## MICU1, Mitochondrial calcium uptake 1 in Chlorocebus sabaeus

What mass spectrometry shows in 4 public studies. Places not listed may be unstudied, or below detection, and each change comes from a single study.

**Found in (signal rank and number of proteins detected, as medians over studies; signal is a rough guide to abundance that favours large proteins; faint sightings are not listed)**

* Vero E6 cells; no. 1400 of 5100 (2 studies, 720 to 2200)
* Vero E6 cells (Chlorocebus sabaeus with Severe acute respiratory syndrome coronavirus 2); no. 2400 of 4400 (3 studies, 1200 to 3000)
* COS-7 cells; no. 3600 of 7900 (1 study)

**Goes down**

* SARS-CoV-2 infection (24 h) vs mock, in Vero E6 African green monkey kidney cells: 1.4-fold (n=3)